## CYB5R1 (NADH-cytochrome b5 reductase) in Gallus gallus

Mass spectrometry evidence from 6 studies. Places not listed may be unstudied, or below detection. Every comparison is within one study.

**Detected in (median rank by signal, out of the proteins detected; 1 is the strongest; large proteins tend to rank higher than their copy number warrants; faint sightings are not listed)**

breast muscle [no. 140 of 1300 (1 study)]
bursa of Fabricius (Gallus gallus with Reticuloendotheliosis virus) [no. 440 of 5600 (1 study)]
chondrogenic micromass culture [no. 770 of 5900 (1 study)]
midbrain [no. 1500 of 5800 (1 study)]

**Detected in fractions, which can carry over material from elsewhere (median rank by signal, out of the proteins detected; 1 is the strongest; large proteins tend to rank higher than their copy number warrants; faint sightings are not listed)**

pectoralis major muscle, sarcoplasmic reticulum [no. 59 of 1700 (1 study)]

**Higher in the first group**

chondrogenic micromass cultures from chicken embryonic limb bud chondroprogenitor cells; day 15 vs day 1 of chondrogenic culture: 3× (n=3)
chondrogenic micromass cultures from chicken embryonic limb bud chondroprogenitor cells; day 6 vs day 1 of chondrogenic culture: 2.2× (n=3)

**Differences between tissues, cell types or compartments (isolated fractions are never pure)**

Gallus gallus embryo cells; migrasomes (collagen) vs cell body: 4× higher (n=3)